Title: CL 78:11

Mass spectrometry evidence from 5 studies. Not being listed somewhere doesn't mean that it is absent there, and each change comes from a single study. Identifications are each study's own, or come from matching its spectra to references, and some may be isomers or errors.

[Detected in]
  GSC 8-11 cells (Homo sapiens) — 1 study
  RCC4 cells (Homo sapiens) — 1 study
  kidney (Mus musculus) — 1 study
  colon (Rattus norvegicus) — 1 study
  intestinal neoplasm (Rattus norvegicus) — 1 study

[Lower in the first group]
  colon of rats; fish oil vs control: 4-fold (n=3)
  left supraspinatus muscle of rats; 10 days after rotator cuff tear vs before tear: 2.1-fold (n=5)
  left supraspinatus muscle of rats; 60 days after rotator cuff tear vs before tear: 1.7-fold (n=5)